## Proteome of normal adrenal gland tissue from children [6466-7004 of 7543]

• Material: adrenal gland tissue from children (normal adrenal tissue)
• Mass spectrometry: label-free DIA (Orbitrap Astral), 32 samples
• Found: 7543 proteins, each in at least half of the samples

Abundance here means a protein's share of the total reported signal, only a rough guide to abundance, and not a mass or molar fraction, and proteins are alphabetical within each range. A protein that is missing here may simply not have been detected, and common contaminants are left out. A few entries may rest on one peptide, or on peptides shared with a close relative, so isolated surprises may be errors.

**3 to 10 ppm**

| Gene name | Protein |
| --- | --- |
| A0A0J9YY99 | Ig-like domain-containing protein |
| AAMP | Angio-associated migratory cell protein |
| ABCA9 | ATP-binding cassette sub-family A member 9 |
| ABCC4 | ATP-binding cassette sub-family C member 4 |
| ABCC9 | ATP-binding cassette sub-family C member 9 |
| ABCG1 | ATP-binding cassette sub-family G member 1 |
| ABCG2 | Broad substrate specificity ATP-binding cassette transporter ABCG2 |
| ABTB2 | Ankyrin repeat and BTB/POZ domain-containing protein 2 |
| ACHE | Acetylcholinesterase |
| ACSL5 | Long-chain-fatty-acid--CoA ligase 5 |
| ACVRL1 | Activin receptor type-1-like |
| ADARB1 | Double-stranded RNA-specific editase 1 |
| ADAT3 | Probable inactive tRNA-specific adenosine deaminase-like protein 3 |
| ADCY9 | Adenylate cyclase type 9 |
| ADGRA2 | Adhesion G protein-coupled receptor A2 |
| ADGRL4 | Adhesion G protein-coupled receptor L4 |
| AFAP1L2 | Actin filament-associated protein 1-like 2 |
| AHR | Aryl hydrocarbon receptor |
| AKAP17A | A-kinase anchor protein 17A |
| AKT3 | RAC-gamma serine/threonine-protein kinase |
| ALKBH7 | Alpha-ketoglutarate-dependent dioxygenase alkB homolog 7, mitochondrial |
| AMPH | Amphiphysin |
| AMZ2 | Archaemetzincin-2 |
| ANO10 | Anoctamin-10 |
| AP4E1 | AP-4 complex subunit epsilon-1 |
| AP5Z1 | AP-5 complex subunit zeta-1 |
| APC | Adenomatous polyposis coli protein |
| APH1B | Gamma-secretase subunit APH-1B |
| APLP2 | Amyloid beta precursor like protein 2 |
| APOL3 | Apolipoprotein L3 |
| ARHGAP26 | Rho GTPase-activating protein 26 |
| ARHGAP27 | Rho GTPase-activating protein 27 |
| ARHGAP29 | Rho GTPase-activating protein 29 |
| ARHGAP30 | Rho GTPase-activating protein 30 |
| ARHGAP9 | Rho GTPase-activating protein 9 |
| ARHGEF37 | Rho guanine nucleotide exchange factor 37 |
| ARMC6 | Armadillo repeat-containing protein 6 |
| ASXL2 | Putative Polycomb group protein ASXL2 |
| ATG13 | Autophagy-related protein 13 |
| ATP11B | Phospholipid-transporting ATPase IF |
| ATP5MC1/ATP5MC3/ATP5MC2 | ATP synthase F(0) complex subunit C1, mitochondrial |
| ATP6AP2 | Renin receptor |
| ATP9A | Probable phospholipid-transporting ATPase IIA |
| ATRN | Attractin |
| B3GLCT | Beta-1,3-glucosyltransferase |
| B4GALT4 | Beta-1,4-galactosyltransferase 4 |
| BAIAP2L1 | BAR/IMD domain-containing adapter protein 2-like 1 |
| BCL3 | B-cell lymphoma 3 protein |
| BLOC1S2 | Biogenesis of lysosome-related organelles complex 1 subunit 2 |
| BMP1 | Bone morphogenetic protein 1 |
| BMPR2 | Bone morphogenetic protein receptor type-2 |
| BORCS7 | BLOC-1-related complex subunit 7 |
| BPI | Bactericidal permeability-increasing protein |
| BRCC3 | Lys-63-specific deubiquitinase BRCC36 |
| BRD7 | Bromodomain-containing protein 7 |
| BRMS1L | Breast cancer metastasis-suppressor 1-like protein |
| BRPF3 | Bromodomain and PHD finger-containing protein 3 |
| BTG1 | Protein BTG1 |
| BTN3A1 | Butyrophilin subfamily 3 member A1 |
| BUD23 | 18S rRNA (guanine-N(7))-methyltransferase |
| C19orf12 | Protein C19orf12 |
| C1orf226 | Uncharacterized protein C1orf226 |
| C1orf43 | Protein C1orf43 |
| C1orf52 | UPF0690 protein C1orf52 |
| C5AR1 | C5a anaphylatoxin chemotactic receptor 1 |
| C5orf22 | UPF0489 protein C5orf22 |
| C5orf24 | UPF0461 protein C5orf24 |
| CADM3 | Cell adhesion molecule 3 |
| CADM4 | Cell adhesion molecule 4 |
| CALHM5 | Calcium homeostasis modulator protein 5 |
| CASP6 | Caspase-6 |
| CCDC137 | Coiled-coil domain-containing protein 137 |
| CCDC69 | Coiled-coil domain-containing protein 69 |
| CCDC9B | Coiled-coil domain-containing protein 9B |
| CCN1 | CCN family member 1 |
| CCNC | Cyclin-C |
| CCPG1 | Cell cycle progression protein 1 |
| CD48 | CD48 antigen |
| CD82 | CD82 antigen |
| CDA | Cytidine deaminase |
| CDK16 | Cyclin-dependent kinase 16 |
| CDYL | Chromodomain Y-like protein |
| CEP120 | Centrosomal protein of 120 kDa |
| CEP192 | Centrosomal protein of 192 kDa |
| CEP350 | Centrosome-associated protein 350 |
| CFD | Complement factor D |
| CFHR2/CFHR1 | Complement factor H-related protein 2 |
| CHCHD1 | Small ribosomal subunit protein mS37 |
| CHCHD2P9/CHCHD2 | Putative coiled-coil-helix-coiled-coil-helix domain-containing protein CHCHD2P9, mitochondrial |
| CHCHD7 | Coiled-coil-helix-coiled-coil-helix domain-containing protein 7 |
| CHD6 | Chromodomain-helicase-DNA-binding protein 6 |
| CHMP2B | Charged multivesicular body protein 2b |
| CILP | Cartilage intermediate layer protein 1 |
| CIP2A | Protein CIP2A |
| CLCN6 | H(+)/Cl(-) exchange transporter 6 |
| CLK2 | Dual specificity protein kinase CLK2 |
| CLK3 | Dual specificity protein kinase CLK3 |
| CLN5 | Bis(monoacylglycero)phosphate synthase CLN5 |
| CLOCK | Circadian locomoter output cycles protein kaput |
| CLTCL1 | Clathrin heavy chain 2 |
| CMIP | C-Maf-inducing protein |
| CRLS1 | Cardiolipin synthase (CMP-forming) |
| CRTC3 | CREB-regulated transcription coactivator 3 |
| CRYBB1 | Beta-crystallin B1 |
| CST6 | Cystatin-M |
| CTBS | Di-N-acetylchitobiase |
| CTSS | Cathepsin S |
| CYB5R2 | NADH-cytochrome b5 reductase 2 |
| CYP4X1 | Cytochrome P450 4X1 |
| DCAF10 | DDB1- and CUL4-associated factor 10 |
| DCHS1 | Protocadherin-16 |
| DCTN5 | Dynactin subunit 5 |
| DCTPP1 | dCTP pyrophosphatase 1 |
| DCUN1D3 | DCN1-like protein 3 |
| DCUN1D4 | DCN1-like protein 4 |
| DCUN1D5 | DCN1-like protein 5 |
| DDX59 | Probable ATP-dependent RNA helicase DDX59 |
| DENND11 | DENN domain-containing protein 11 |
| DENND4A | C-myc promoter-binding protein |
| DGCR8 | Microprocessor complex subunit DGCR8 |
| DGKQ | Diacylglycerol kinase theta |
| DHPS | Deoxyhypusine synthase |
| DIPK1B | Divergent protein kinase domain 1B |
| DIXDC1 | Dixin |
| DMAC2 | Distal membrane-arm assembly complex protein 2 |
| DMWD | Dystrophia myotonica WD repeat-containing protein |
| DNAJC6 | Auxilin |
| DOHH | Deoxyhypusine hydroxylase |
| DRAP1 | Dr1-associated corepressor |
| DUSP22 | Dual specificity protein phosphatase 22 |
| EED | Polycomb protein EED |
| EEIG1 | Early estrogen-induced gene 1 protein |
| EEPD1 | Endonuclease/exonuclease/phosphatase family domain-containing protein 1 |
| EFCAB14 | EF-hand calcium-binding domain-containing protein 14 |
| EFS | Embryonal Fyn-associated substrate |
| ELOA | Elongin-A |
| EMSY | BRCA2-interacting transcriptional repressor EMSY |
| ENPP6 | Glycerophosphocholine cholinephosphodiesterase ENPP6 |
| ENTPD5 | Nucleoside diphosphate phosphatase ENTPD5 |
| EPHA4 | Ephrin type-A receptor 4 |
| EPHB2 | Ephrin type-B receptor 2 |
| EPN3 | Epsin-3 |
| ERG | Transcriptional regulator ERG |
| EXOSC1 | Exosome complex component CSL4 |
| EXOSC3 | Exosome complex component RRP40 |
| EXTL3 | Exostosin-like 3 |
| FADS3 | Fatty acid desaturase 3 |
| FAM171A1 | Protein FAM171A1 |
| FAM234A | Protein FAM234A |
| FAM83H | Protein FAM83H |
| FAS | Tumor necrosis factor receptor superfamily member 6 |
| FAT1 | Protocadherin Fat 1 |
| FAU | Ubiquitin-like FUBI-ribosomal protein eS30 fusion protein |
| FBP2 | Fructose-1,6-bisphosphatase isozyme 2 |
| FBXO42 | F-box only protein 42 |
| FBXW11 | F-box/WD repeat-containing protein 11 |
| FGD1 | FYVE, RhoGEF and PH domain-containing protein 1 |
| FHIP1B | FHF complex subunit HOOK-interacting protein 1B |
| FKBPL | FK506-binding protein-like |
| FKRP | Ribitol 5-phosphate transferase FKRP |
| FLT1 | Vascular endothelial growth factor receptor 1 |
| FMO5 | Flavin-containing monooxygenase 5 |
| FNDC3B | Fibronectin type III domain-containing protein 3B |
| FPGS | Folylpolyglutamate synthase, mitochondrial |
| FRMD3 | FERM domain-containing protein 3 |
| FRY | Protein furry homolog |
| GAL3ST4 | Galactose-3-O-sulfotransferase 4 |
| GALNT7 | N-acetylgalactosaminyltransferase 7 |
| GDPD1 | Lysophospholipase D GDPD1 |
| GGT7 | Glutathione hydrolase 7 |
| GIMAP1 | GTPase IMAP family member 1 |
| GM2A | Ganglioside GM2 activator |
| GMIP | GEM-interacting protein |
| GNB5 | Guanine nucleotide-binding protein subunit beta-5 |
| GNL3L | Guanine nucleotide-binding protein-like 3-like protein |
| GNPAT | Dihydroxyacetone phosphate acyltransferase |
| GNPTG | N-acetylglucosamine-1-phosphotransferase subunit gamma |
| GP9 | Platelet glycoprotein IX |
| GPN3 | GPN-loop GTPase 3 |
| GPT2 | Alanine aminotransferase 2 |
| GRN | Progranulin |
| GSPT2 | Eukaryotic peptide chain release factor GTP-binding subunit ERF3B |
| GTF3C6 | General transcription factor 3C polypeptide 6 |
| GTPBP10 | GTP-binding protein 10 |
| GTPBP8 | GTP-binding protein 8 |
| HECW2 | E3 ubiquitin-protein ligase HECW2 |
| HMBS | Porphobilinogen deaminase |
| HMCES | Abasic site processing protein HMCES |
| HOMER3 | Homer protein homolog 3 |
| HOOK2 | Protein Hook homolog 2 |
| HOXD8 | Homeobox protein Hox-D8 |
| HPD | 4-hydroxyphenylpyruvate dioxygenase |
| HPGDS | Hematopoietic prostaglandin D synthase |
| HPS5 | BLOC-2 complex member HPS5 |
| HSPA1L | Heat shock 70 kDa protein 1-like |
| HSPB3 | Heat shock protein beta-3 |
| HSPBAP1 | HSPB1-associated protein 1 |
| HTRA1 | Serine protease HTRA1 |
| IFI44 | Interferon-induced protein 44 |
| IFIH1 | Interferon-induced helicase C domain-containing protein 1 |
| IFT88 | Intraflagellar transport protein 88 homolog |
| IGHV1-18 | Immunoglobulin heavy variable 1-18 |
| IGHV3-15 | Immunoglobulin heavy variable 3-15 |
| IGHV3-38 | Probable non-functional immunoglobulin heavy variable 3-38 |
| IGKV1-8 | Immunoglobulin kappa variable 1-8 |
| IGLC2/IGLC3 | Immunoglobulin lambda constant 2 |
| IL6ST | Interleukin-6 receptor subunit beta |
| IMP4 | U3 small nucleolar ribonucleoprotein protein IMP4 |
| INIP | SOSS complex subunit C |
| INPP5B | Type II inositol 1,4,5-trisphosphate 5-phosphatase |
| INTS2 | Integrator complex subunit 2 |
| INTS6L | Integrator complex subunit 6-like |
| IPO8 | Importin-8 |
| IRAK3 | Interleukin-1 receptor-associated kinase 3 |
| IRF2BP2 | Interferon regulatory factor 2-binding protein 2 |
| ITPRIPL2 | Inositol 1,4,5-trisphosphate receptor-interacting protein-like 2 |
| IVNS1ABP | Influenza virus NS1A-binding protein |
| JADE2 | E3 ubiquitin-protein ligase Jade-2 |
| JAK2 | Tyrosine-protein kinase JAK2 |
| JAM2 | Junctional adhesion molecule B |
| JMJD8 | JmjC domain-containing protein 8 |
| JPH2 | Junctophilin-2 |
| KANK4 | KN motif and ankyrin repeat domain-containing protein 4 |
| KANSL2 | KAT8 regulatory NSL complex subunit 2 |
| KCNK2 | Potassium channel subfamily K member 2 |
| KCTD1 | BTB/POZ domain-containing protein KCTD1 |
| KDM8 | Bifunctional peptidase and arginyl-hydroxylase JMJD5 |
| KIAA0513 | Uncharacterized protein KIAA0513 |
| KIAA0930 | Uncharacterized protein KIAA0930 |
| KIAA1143 | Uncharacterized protein KIAA1143 |
| KIAA2013 | Uncharacterized protein KIAA2013 |
| KLHDC2 | Kelch domain-containing protein 2 |
| KLHDC4 | Kelch domain-containing protein 4 |
| KLHL15 | Kelch-like protein 15 |
| KLHL18 | Kelch-like protein 18 |
| KLHL26 | Kelch-like protein 26 |
| KLHL4 | Kelch-like protein 4 |
| KPNA1 | Importin subunit alpha-5 |
| KRI1 | Protein KRI1 homolog |
| KYAT1 | Kynurenine--oxoglutarate transaminase 1 |
| LENG8 | Leukocyte receptor cluster member 8 |
| LILRB5 | Leukocyte immunoglobulin-like receptor subfamily B member 5 |
| LPCAT4 | Lysophospholipid acyltransferase LPCAT4 |
| LPL | Lipoprotein lipase |
| LRATD2 | Protein LRATD2 |
| LRCH2 | Leucine-rich repeat and calponin homology domain-containing protein 2 |
| LRP6 | Low-density lipoprotein receptor-related protein 6 |
| LRWD1 | Leucine-rich repeat and WD repeat-containing protein 1 |
| LURAP1L | Leucine rich adaptor protein 1-like |
| LYRM1 | LYR motif-containing protein 1 |
| LYRM9 | LYR motif-containing protein 9 |
| LYSMD1 | LysM and putative peptidoglycan-binding domain-containing protein 1 |
| LYSMD2 | LysM and putative peptidoglycan-binding domain-containing protein 2 |
| MALSU1 | Mitochondrial assembly of ribosomal large subunit protein 1 |
| MALT1 | Mucosa-associated lymphoid tissue lymphoma translocation protein 1 |
| MAN1C1 | Mannosyl-oligosaccharide 1,2-alpha-mannosidase IC |
| MAP2K7 | Dual specificity mitogen-activated protein kinase kinase 7 |
| MAP6 | Microtubule-associated protein 6 |
| MAPKBP1 | Mitogen-activated protein kinase-binding protein 1 |
| MAPRE3 | Microtubule-associated protein RP/EB family member 3 |
| MASP1 | Mannan-binding lectin serine protease 1 |
| MAST2 | Microtubule-associated serine/threonine-protein kinase 2 |
| MAST3 | Microtubule-associated serine/threonine-protein kinase 3 |
| MAU2 | MAU2 chromatid cohesion factor homolog |
| MB21D2 | Nucleotidyltransferase MB21D2 |
| MBD1 | Methyl-CpG-binding domain protein 1 |
| MED1 | Mediator of RNA polymerase II transcription subunit 1 |
| MED13L | Mediator of RNA polymerase II transcription subunit 13-like |
| MED17 | Mediator of RNA polymerase II transcription subunit 17 |
| MFAP5 | Microfibrillar-associated protein 5 |
| MGRN1 | E3 ubiquitin-protein ligase MGRN1 |
| MIB1 | E3 ubiquitin-protein ligase MIB1 |
| MICU3 | Calcium uptake protein 3, mitochondrial |
| MIDEAS | Mitotic deacetylase-associated SANT domain protein |
| MINDY2 | Ubiquitin carboxyl-terminal hydrolase MINDY-2 |
| MKI67 | Proliferation marker protein Ki-67 |
| MLLT1 | Protein ENL |
| MOCS1 | Molybdenum cofactor biosynthesis protein 1 |
| MON1A | Vacuolar fusion protein MON1 homolog A |
| MON1B | Vacuolar fusion protein MON1 homolog B |
| MPHOSPH10 | U3 small nucleolar ribonucleoprotein protein MPP10 |
| MRPL33 | Large ribosomal subunit protein bL33m |
| MRPL34 | Large ribosomal subunit protein bL34m |
| MRTFA | Myocardin-related transcription factor A |
| MT-ND2 | NADH-ubiquinone oxidoreductase chain 2 |
| MTERF2 | Transcription termination factor 2, mitochondrial |
| MTERF4 | Transcription termination factor 4, mitochondrial |
| MTG2 | Mitochondrial ribosome-associated GTPase 2 |
| MTHFSD | Methenyltetrahydrofolate synthase domain-containing protein |
| MYO5B | Unconventional myosin-Vb |
| MYO5C | Unconventional myosin-Vc |
| MYORG | Myogenesis-regulating glycosidase |
| MYT1L | Myelin transcription factor 1-like protein |
| MZT2A | Mitotic-spindle organizing protein 2A |
| NADK | NAD kinase |
| NAV1 | Neuron navigator 1 |
| NCOA3 | Nuclear receptor coactivator 3 |
| NEDD9 | Enhancer of filamentation 1 |
| NEFH | Neurofilament heavy polypeptide |
| NEK4 | Serine/threonine-protein kinase Nek4 |
| NFATC4 | Nuclear factor of activated T-cells, cytoplasmic 4 |
| NFIX | Nuclear factor 1 X-type |
| NFKBIA | NF-kappa-B inhibitor alpha |
| NFRKB | Nuclear factor related to kappa-B-binding protein |
| NGRN | Neugrin |
| NIPSNAP3B | Protein NipSnap homolog 3B |
| NKIRAS1 | NF-kappa-B inhibitor-interacting Ras-like protein 1 |
| NLE1 | Notchless protein homolog 1 |
| NMRK1 | Nicotinamide riboside kinase 1 |
| NOL4L | Nucleolar protein 4-like |
| NOSIP | Nitric oxide synthase-interacting protein |
| NPR1 | Atrial natriuretic peptide receptor 1 |
| NPR2 | Atrial natriuretic peptide receptor 2 |
| NR4A3 | Nuclear receptor subfamily 4 group A member 3 |
| NSMCE3 | Non-structural maintenance of chromosomes element 3 homolog |
| NTHL1 | Endonuclease III-like protein 1 |
| NUDT1 | Oxidized purine nucleoside triphosphate hydrolase |
| NUDT18 | 8-oxo-dGDP phosphatase NUDT18 |
| NUDT8 | Mitochondrial coenzyme A diphosphatase NUDT8 |
| OFD1 | Centriole and centriolar satellite protein OFD1 |
| OLFM4 | Olfactomedin-4 |
| OSTM1 | Osteopetrosis-associated transmembrane protein 1 |
| PABPC1L | Polyadenylate-binding protein 1-like |
| PACS2 | Phosphofurin acidic cluster sorting protein 2 |
| PADI2 | Protein-arginine deiminase type-2 |
| PAIP2 | Polyadenylate-binding protein-interacting protein 2 |
| PAN3 | PAN2-PAN3 deadenylation complex subunit PAN3 |
| PAXIP1 | PAX-interacting protein 1 |
| PBX2 | Pre-B-cell leukemia transcription factor 2 |
| PCDHGB7 | Protocadherin gamma-B7 |
| PCGF2 | Polycomb group RING finger protein 2 |
| PDCD2 | Programmed cell death protein 2 |
| PDCD7 | Programmed cell death protein 7 |
| PDE3A | cGMP-inhibited 3',5'-cyclic phosphodiesterase 3A |
| PEX16 | Peroxisomal membrane protein PEX16 |
| PHF8 | Histone lysine demethylase PHF8 |
| PHKG1 | Phosphorylase b kinase gamma catalytic chain, skeletal muscle/heart isoform |
| PHLPP1 | PH domain leucine-rich repeat-containing protein phosphatase 1 |
| PI4KB | Phosphatidylinositol 4-kinase beta |
| PIAS2 | E3 SUMO-protein ligase PIAS2 |
| PIGT | GPI-anchor transamidase component PIGT |
| PJA2 | E3 ubiquitin-protein ligase Praja-2 |
| PLEK | Pleckstrin |
| PLEKHA4 | Pleckstrin homology domain-containing family A member 4 |
| PLEKHF1 | Pleckstrin homology domain-containing family F member 1 |
| PLEKHG4 | Puratrophin-1 |
| PLXNA3 | Plexin-A3 |
| PMM1 | Phosphomannomutase 1 |
| PNMA1 | Paraneoplastic antigen Ma1 |
| PNO1 | RNA-binding protein PNO1 |
| PNPLA2 | Patatin-like phospholipase domain-containing protein 2 |
| POLI | DNA polymerase iota |
| POLR3B | DNA-directed RNA polymerase III subunit RPC2 |
| POLR3D | DNA-directed RNA polymerase III subunit RPC4 |
| PON3 | Serum paraoxonase/lactonase 3 |
| POU2F1 | POU domain, class 2, transcription factor 1 |
| PPAN | Suppressor of SWI4 1 homolog |
| PPP1R3E | Protein phosphatase 1 regulatory subunit 3E |
| PPP2R1B | Serine/threonine-protein phosphatase 2A 65 kDa regulatory subunit A beta isoform |
| PRCC | Proline-rich protein PRCC |
| PRDM10 | PR domain zinc finger protein 10 |
| PRDM11 | PR domain-containing protein 11 |
| PRKAB2 | 5'-AMP-activated protein kinase subunit beta-2 |
| PRKD3 | Serine/threonine-protein kinase D3 |
| PRMT7 | Protein arginine N-methyltransferase 7 |
| PROCR | Endothelial protein C receptor |
| PRPF40B | Pre-mRNA-processing factor 40 homolog B |
| PSD4 | PH and SEC7 domain-containing protein 4 |
| PTBP3 | Polypyrimidine tract-binding protein 3 |
| PTGS1 | Prostaglandin G/H synthase 1 |
| PTOV1 | Prostate tumor-overexpressed gene 1 protein |
| PTPRD | Receptor-type tyrosine-protein phosphatase delta |
| PUS3 | tRNA pseudouridine(38/39) synthase |
| PWWP3A | PWWP domain-containing DNA repair factor 3A |
| PYCR3 | Pyrroline-5-carboxylate reductase 3 |
| PYGO2 | Pygopus homolog 2 |
| RAB1A | Ras-related protein Rab-1A |
| RAB25 | Ras-related protein Rab-25 |
| RAB30 | Ras-related protein Rab-30 |
| RAD17 | Cell cycle checkpoint protein RAD17 |
| RAI1 | Retinoic acid-induced protein 1 |
| RAPGEF4 | Rap guanine nucleotide exchange factor 4 |
| RASSF8 | Ras association domain-containing protein 8 |
| RBM23 | Probable RNA-binding protein 23 |
| RBM6 | RNA-binding protein 6 |
| RBPJ | Recombining binding protein suppressor of hairless |
| REPIN1 | DNA-binding protein REPIN1 |
| REXO1 | RNA exonuclease 1 homolog |
| REXO4 | RNA exonuclease 4 |
| RGS12 | Regulator of G-protein signaling 12 |
| RHAG | Ammonium transporter Rh type A |
| RIOK3 | Serine/threonine-protein kinase RIO3 |
| RNASEH2A | Ribonuclease H2 subunit A |
| RNF146 | E3 ubiquitin-protein ligase RNF146 |
| RNF181 | E3 ubiquitin-protein ligase RNF181 |
| RNPC3 | RNA-binding region-containing protein 3 |
| ROR1 | Inactive tyrosine-protein kinase transmembrane receptor ROR1 |
| ROR2 | Tyrosine-protein kinase transmembrane receptor ROR2 |
| RPS21 | Small ribosomal subunit protein eS21 |
| RPUSD2 | Pseudouridylate synthase RPUSD2 |
| RREB1 | Ras-responsive element-binding protein 1 |
| RSAD1 | Radical S-adenosyl methionine domain-containing protein 1, mitochondrial |
| RSPRY1 | RING finger and SPRY domain-containing protein 1 |
| RSRC1 | Serine/Arginine-related protein 53 |
| RSRC2 | Arginine/serine-rich coiled-coil protein 2 |
| RUNDC3B | RUN domain-containing protein 3B |
| SAMD9L | Sterile alpha motif domain-containing protein 9-like |
| SARAF | Store-operated calcium entry-associated regulatory factor |
| SCAPER | S phase cyclin A-associated protein in the endoplasmic reticulum |
| SCG3 | Secretogranin-3 |
| SCLT1 | Sodium channel and clathrin linker 1 |
| SDC2 | Syndecan-2 |
| SDE2 | Splicing regulator SDE2 |
| SDHAF4 | Succinate dehydrogenase assembly factor 4, mitochondrial |
| SDK2 | Protein sidekick-2 |
| SEC14L2 | SEC14-like protein 2 |
| SEC14L4 | SEC14-like protein 4 |
| SELP | P-selectin |
| SEMA4B | Semaphorin-4B |
| SERPINA11 | Serpin A11 |
| SETD1B | Histone-lysine N-methyltransferase SETD1B |
| SETX | Probable helicase senataxin |
| SFTPA2/SFTPA1 | Pulmonary surfactant-associated protein A2 |
| SGK3 | Serine/threonine-protein kinase Sgk3 |
| SGTB | Small glutamine-rich tetratricopeptide repeat-containing protein beta |
| SH3PXD2A | SH3 and PX domain-containing protein 2A |
| SH3TC1 | SH3 domain and tetratricopeptide repeat-containing protein 1 |
| SHPRH | E3 ubiquitin-protein ligase SHPRH |
| SIX5 | Homeobox protein SIX5 |
| SLC15A4 | Solute carrier family 15 member 4 |
| SLC16A1 | Monocarboxylate transporter 1 |
| SLC1A3 | Excitatory amino acid transporter 1 |
| SLC25A17 | Peroxisomal membrane protein PMP34 |
| SLC25A21 | Mitochondrial 2-oxodicarboxylate carrier |
| SLC25A30 | Kidney mitochondrial carrier protein 1 |
| SLC2A10 | Solute carrier family 2, facilitated glucose transporter member 10 |
| SLC38A7 | Sodium-coupled neutral amino acid transporter 7 |
| SLC4A7 | Sodium bicarbonate cotransporter 3 |
| SLC8A3 | Sodium/calcium exchanger 3 |
| SMARCC1 | SWI/SNF complex subunit SMARCC1 |
| SMARCD3 | SWI/SNF-related matrix-associated actin-dependent regulator of chromatin subfamily D member 3 |
| SMUG1 | Single-strand selective monofunctional uracil DNA glycosylase |
| SMYD3 | Histone-lysine N-methyltransferase SMYD3 |
| SNX19 | Sorting nexin-19 |
| SNX24 | Sorting nexin-24 |
| SOS2 | Son of sevenless homolog 2 |
| SPIN1 | Spindlin-1 |
| SREBF1 | Sterol regulatory element-binding protein 1 |
| SREBF2 | Sterol regulatory element-binding protein 2 |
| ST3GAL1 | CMP-N-acetylneuraminate-beta-galactosamide-alpha-2,3-sialyltransferase 1 |
| STARD3 | StAR related lipid transfer domain containing 3 |
| STARD4 | StAR-related lipid transfer protein 4 |
| STEEP1 | STING ER exit protein |
| STRADA | STE20-related kinase adapter protein alpha |
| STX11 | Syntaxin-11 |
| SUCO | SUN domain-containing ossification factor |
| SULT1E1 | Sulfotransferase 1E1 |
| SUZ12 | Polycomb protein SUZ12 |
| SYS1 | Protein SYS1 homolog |
| SYVN1 | E3 ubiquitin-protein ligase synoviolin |
| TADA3 | Transcriptional adapter 3 |
| TAF3 | Transcription initiation factor TFIID subunit 3 |
| TANGO6 | Transport and Golgi organization protein 6 homolog |
| TBP | TATA-box-binding protein |
| TCF25 | Ribosome quality control complex subunit TCF25 |
| TDP2 | Tyrosyl-DNA phosphodiesterase 2 |
| TDRD7 | Tudor domain-containing protein 7 |
| TEFM | Transcription elongation factor, mitochondrial |
| TEK | Angiopoietin-1 receptor |
| TENT4B | Terminal nucleotidyltransferase 4B |
| TEX261 | Protein TEX261 |
| THAP4 | Peroxynitrite isomerase THAP4 |
| THEM4 | Acyl-coenzyme A thioesterase THEM4 |
| THNSL2 | Threonine synthase-like 2 |
| THSD7A | Thrombospondin type-1 domain-containing protein 7A |
| TMCC1 | Transmembrane and coiled-coil domains protein 1 |
| TMCC3 | Transmembrane and coiled-coil domain protein 3 |
| TMEM101 | Transmembrane protein 101 |
| TMEM143 | Transmembrane protein 143 |
| TMEM161A | Transmembrane protein 161A |
| TMEM163 | Transmembrane protein 163 |
| TMEM186 | Transmembrane protein 186 |
| TMEM223 | Transmembrane protein 223 |
| TMEM268 | Transmembrane protein 268 |
| TMEM53 | Transmembrane protein 53 |
| TNIP1 | TNFAIP3-interacting protein 1 |
| TNRC6A | Trinucleotide repeat-containing gene 6A protein |
| TOB1 | Protein Tob1 |
| TOB2 | Protein Tob2 |
| TOMM40L | Mitochondrial import receptor subunit TOM40B |
| TOX4 | TOX high mobility group box family member 4 |
| TPST1 | Protein-tyrosine sulfotransferase 1 |
| TRAM2 | Translocating chain-associated membrane protein 2 |
| TRIM34 | E3 ubiquitin-protein ligase TRIM34 |
| TRMT11 | tRNA (guanine(10)-N(2))-methyltransferase TRMT11 |
| TRMT61B | tRNA (adenine(58)-N(1))-methyltransferase, mitochondrial |
| TRPC4AP | Short transient receptor potential channel 4-associated protein |
| TSPYL5 | Testis-specific Y-encoded-like protein 5 |
| TTC13 | Tetratricopeptide repeat protein 13 |
| TTC33 | Tetratricopeptide repeat protein 33 |
| TTI2 | TELO2-interacting protein 2 |
| TUT4 | Terminal uridylyltransferase 4 |
| TXNL4A | Thioredoxin-like protein 4A |
| TXNRD3 | Thioredoxin reductase 3 |
| TYSND1 | Peroxisomal leader peptide-processing protease |
| UBE2B | Ubiquitin-conjugating enzyme E2 B |
| UBE2R2 | Ubiquitin-conjugating enzyme E2 R2 |
| UGCG | Ceramide glucosyltransferase |
| UIMC1 | BRCA1-A complex subunit RAP80 |
| ULK1 | Serine/threonine-protein kinase ULK1 |
| UNC5C | Netrin receptor UNC5C |
| UPF3B | Regulator of nonsense transcripts 3B |
| UPRT | Uracil phosphoribosyltransferase homolog |
| USP38 | Ubiquitin carboxyl-terminal hydrolase 38 |
| UTP15 | U3 small nucleolar RNA-associated protein 15 homolog |
| VAMP8 | Vesicle-associated membrane protein 8 |
| VANGL2 | Vang-like protein 2 |
| VAV1 | Proto-oncogene vav |
| VEZF1 | Vascular endothelial zinc finger 1 |
| WASH6P | WAS protein family homolog 6 |
| WDFY4 | WD repeat- and FYVE domain-containing protein 4 |
| WDR54 | WD repeat-containing protein 54 |
| WDR55 | WD repeat-containing protein 55 |
| WDTC1 | WD and tetratricopeptide repeats protein 1 |
| WRAP53 | Telomerase Cajal body protein 1 |
| YIF1B | Protein YIF1B |
| ZC3H18 | Zinc finger CCCH domain-containing protein 18 |
| ZC3H6 | Zinc finger CCCH domain-containing protein 6 |
| ZDHHC8 | Palmitoyltransferase ZDHHC8 |
| ZFYVE21 | Zinc finger FYVE domain-containing protein 21 |
| ZFYVE27 | Protrudin |
| ZHX1 | Zinc fingers and homeoboxes protein 1 |
| ZHX3 | Zinc fingers and homeoboxes protein 3 |
| ZNF462 | Zinc finger protein 462 |
| ZNF592 | Zinc finger protein 592 |
| ZNF768 | Zinc finger protein 768 |
| ZNF830 | Zinc finger protein 830 |
| ZNHIT2 | Zinc finger HIT domain-containing protein 2 |
| ZZZ3 | ZZ-type zinc finger-containing protein 3 |